Kctd8 (BTB/POZ domain-containing protein KCTD8), Mus musculus

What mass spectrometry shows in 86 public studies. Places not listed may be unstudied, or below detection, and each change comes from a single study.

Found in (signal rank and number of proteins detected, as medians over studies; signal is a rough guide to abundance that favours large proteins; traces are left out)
cortical GFP-negative cells: no. 1000 of 3200 (1 study)
spinal cord: no. 1400 of 5400 (2 studies, 1300 to 1600)
Purkinje cells: no. 1200 of 2600 (1 study)
cerebellum: no. 2000 of 6000 (7 studies, 1500 to 3000)
striatum: no. 2400 of 6100 (6 studies, 1600 to 3200)
retina: no. 2100 of 4600 (8 studies, middle half 1900 to 2300)
neural retina: no. 2500 of 6200 (2 studies, 2400 to 2500)
thalamus: no. 3300 of 8800 (1 study)
brainstem: no. 2700 of 5000 (2 studies, 2200 to 3100)
hypothalamus: no. 3000 of 6300 (3 studies, 2500 to 3400)
cerebral cortex: no. 3200 of 6600 (5 studies, 1500 to 4900)
midbrain: no. 2900 of 5100 (1 study)
brain: no. 3200 of 6000 (22 studies, middle half 2800 to 3900)
nucleus accumbens: no. 3300 of 5400 (1 study)
brain endothelial cells: no. 4100 of 7200 (1 study)
prefrontal cortex: no. 3800 of 6300 (2 studies, 3500 to 4200)
hippocampus: no. 3800 of 6200 (8 studies, middle half 3000 to 4000)
microglia: no. 4900 of 8500 (2 studies, 4000 to 5900)
spinal cord macrophages: no. 5000 of 8400 (1 study)
cortical neurons: no. 5200 of 8600 (1 study)
hippocampal neurons: no. 5400 of 8000 (1 study)
liver: no. 6800 of 11000 (1 study)
kidney: no. 7000 of 11000 (1 study)

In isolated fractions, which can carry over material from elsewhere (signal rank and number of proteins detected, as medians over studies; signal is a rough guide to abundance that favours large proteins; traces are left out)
hippocampus, synaptosomes: no. 1700 of 8100 (1 study)
inferior colliculus, synaptosome-enriched P2 fraction: no. 1300 of 4700 (1 study)
striatum, synaptosomes: no. 1900 of 7800 (1 study)
cerebral cortex, synaptosomes: no. 1900 of 8100 (1 study)
bone marrow, cytoplasm: no. 1900 of 7300 (1 study)
hippocampus, cytosol: no. 2000 of 7800 (1 study)

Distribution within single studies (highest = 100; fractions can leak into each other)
cerebellum 100, cerebral cortex 32, hippocampus 30
brain 100, liver 30, kidney 27
dorsal spinal cord 100, dorsal root ganglion 27, sciatic nerve 12
cerebellum 100, tectum 94, striatum 66, frontal cortex 48, down to septum 32

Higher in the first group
advanced NASH (fibrotic) vs normal — liver of mice — 2.9-fold (n=8)
fast food-mimicking diet vs low-fat diet, both at 22 °C for 24 weeks — liver of adult male mice — 1.9-fold (n=6)
IFN-γ and LPS (24 h) vs untreated — mouse RAW264.7 macrophage cell line — 3.4-fold (n=3, technical repeats)

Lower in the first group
anti-CD40 (40 h) vs naive — B cells purified from lymph nodes of adult C57BL/6 mice — quantified only in naive (n=3)
anti-CD40 + IL-4 (40 h) vs naive — B cells purified from lymph nodes of adult C57BL/6 mice — quantified only in naive (n=3)
anti-IgM (40 h) vs naive — B cells purified from lymph nodes of adult C57BL/6 mice — quantified only in naive (n=3)
anti-IgM + anti-CD40 (40 h) vs naive — B cells purified from lymph nodes of adult C57BL/6 mice — quantified only in naive (n=3); this study has 2 more such comparisons
Mfn2 knockout vs control, at 8 weeks — YFP-high sorted Purkinje neurons of mice — 5.5-fold (n=3)
cold (5 °C) vs thermoneutral (30 °C), 3 weeks — subcutaneous white adipose tissue of male C57BL/6J mice — 1.6-fold (n=5)

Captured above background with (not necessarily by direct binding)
anti-α1 IP vs anti-Gria2/3 control IP — immunoprecipitates from mouse hippocampus extract — 2.5-fold (n=4)
B2 SINE 5' fragment RNA pull-down vs biotin-only pull-down — sciatic nerve axoplasm of mice, pulled down with biotinylated RNA — 6.8-fold (n=3)
B2 SINE 3' fragment RNA pull-down vs biotin-only pull-down — sciatic nerve axoplasm of mice, pulled down with biotinylated RNA — 3.4-fold (n=3)

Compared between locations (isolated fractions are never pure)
cerebellum vs hippocampus, males — Mus musculus synaptic membranes — 2-fold higher (n=4)
cerebellum vs frontal cortex — Mus musculus — 1.9-fold higher (n=8)
GFP-positive interneurons vs GFP-negative cells, both from sham mice — Mus musculus — 3.2-fold lower (n=6)
dorsal spinal cord vs dorsal root ganglia — Mus musculus — 3.7-fold higher (n=6)
kidney vs brain — Mus musculus — 3.7-fold lower (n=2)
liver vs brain — Mus musculus — 3.3-fold lower (n=2)

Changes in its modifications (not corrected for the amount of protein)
S413 phosphorylation (Q50H33): pilocarpine-induced status epilepticus vs mock treatment, both 24 h after, diazepam given to both — hippocampus of adult male C57BL/6N mice — 1.4-fold lower (n=4)
S429 phosphorylation (Q50H33): TrkC D240A;D242A knock-in vs wild type — cortex of 4-6 week-old mice — 1.7-fold higher (n=4)
S429 phosphorylation (Q50H33): pilocarpine-induced status epilepticus vs mock treatment, both 4 h after, diazepam given to both — hippocampus of adult male C57BL/6N mice — 1.5-fold lower (n=4)